HA-Aurora A co-immunoprecipitation from S-phase-synchronized human MV4-11 leukemia cells

Aurora A (AURKA) is a mitotic kinase, and it may also have a non-catalytic scaffolding role during DNA replication. Human MV4-11 acute myeloid leukemia cells stably expressing Aurora A with an N- or C-terminal HA tag were synchronized in S-phase by double thymidine block. Proteins were immunoprecipitated from the lysates with anti-HA antibodies and compared with the same pull-down from cells carrying an empty vector. No RNase was added, so partners held together through RNA are retained.

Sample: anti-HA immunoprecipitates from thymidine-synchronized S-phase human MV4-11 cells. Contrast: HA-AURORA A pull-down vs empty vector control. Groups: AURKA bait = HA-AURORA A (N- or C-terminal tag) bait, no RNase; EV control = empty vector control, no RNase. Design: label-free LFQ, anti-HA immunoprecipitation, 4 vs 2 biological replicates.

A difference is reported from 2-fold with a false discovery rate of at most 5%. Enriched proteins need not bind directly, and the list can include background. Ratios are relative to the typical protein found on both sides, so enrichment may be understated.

Of 543 proteins compared, 40 were enriched.

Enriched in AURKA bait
gene name	fold	q
AURKA	6000×	9e-07

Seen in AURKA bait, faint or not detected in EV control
gene	replicates detected
SH3GL1	4/4
TPX2	4/4
PPP6R3	4/4
CEP128	4/4
DOCK8	4/4
DPYSL2	4/4
FKBP5	4/4
CNTRL	4/4
TRIM27	4/4
CNTROB	4/4
PPP6R2	4/4
ODF2	4/4
GRB2	4/4
NFKB1	4/4
OBI1	4/4
PRSS57	4/4
DICER1	4/4
AKR7A2	4/4
PRMT5	4/4
SEC16A	4/4
FXR2	4/4
WDR62	4/4
SETD2	4/4
FXR1	4/4
MAP3K20	4/4
SAMM50	4/4
RPSA2/RPSA	4/4
MX2	4/4
KHSRP	4/4
HSPB1	4/4
EME1	4/4
ZNF7	4/4
ACTN4	4/4
YWHAE	4/4
IK	4/4
PYCR3	4/4
TCP1	4/4
PLK1	4/4
DCAF7	4/4

TPX2, the best-known activator of Aurora A, is near the top together with centrosomal proteins (CEP128, centriolin, centrobin, ODF2) and two regulatory subunits of protein phosphatase 6, which dephosphorylates Aurora A's activation loop. The histone methyltransferase SETD2 and endophilin-A2 (SH3GL1) are also not detected in the control pull-down. The bait is overexpressed from a transgene, so some associations may be more prominent than with endogenous Aurora A.